Caenorhabditis elegans unc-32 V-type proton ATPase 116 kDa subunit a 1

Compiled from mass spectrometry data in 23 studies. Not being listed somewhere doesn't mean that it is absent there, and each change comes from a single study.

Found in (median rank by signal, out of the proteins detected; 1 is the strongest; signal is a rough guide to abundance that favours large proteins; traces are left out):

  young adult: no. 840 of 4900 (3 studies, 590 to 1100)
  larva: no. 1200 of 3300 (1 study)
  L4 larva: no. 1700 of 6000 (1 study)
  dauer larva: no. 1200 of 3100 (1 study)
  embryo: no. 980 of 1900 (1 study)
  whole organism: no. 1600 of 4100 (6 studies, 1400 to 2100)
  intestine: no. 1200 of 2100 (1 study)
  gravid adult: no. 1500 of 3400 (1 study)
  whole animal: no. 1900 of 5000 (3 studies, 1700 to 2400)
  whole body: no. 2000 of 5100 (5 studies, 1300 to 3100)

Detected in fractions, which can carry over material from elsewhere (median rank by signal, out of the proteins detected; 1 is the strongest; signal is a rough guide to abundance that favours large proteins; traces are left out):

  L4 larva, mitochondria: no. 620 of 5900 (1 study)
  whole animal, polysomes: no. 500 of 2900 (1 study)
  whole-animal lysate, insoluble fraction: no. 680 of 2700 (1 study)
  whole animal, insoluble fraction: no. 980 of 3900 (1 study)

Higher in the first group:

  whole adult C. elegans worms; day 15 vs day 1 of adulthood, wild type: 2.3x (n=4)

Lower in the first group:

  soluble fraction of lysate from non-synchronized hsp-17 deletion Caenorhabditis elegans heated at 37 °C; added Hsp17 vs no added chaperone: 3.2x (n=4)
  soluble fraction of lysate from non-synchronized hsp-17 deletion Caenorhabditis elegans heated at 37 °C; added Sip1 vs no added chaperone: 7.1x (n=4)

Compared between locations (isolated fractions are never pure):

  Caenorhabditis elegans; gonad vs intestine, single-worm tissue: 10x lower (n=6)
  Caenorhabditis elegans; gonad vs intestine, tissue pooled from five worms: 13x lower (n=4)
  Caenorhabditis elegans; gonad vs intestine: 9.6x lower (n=3)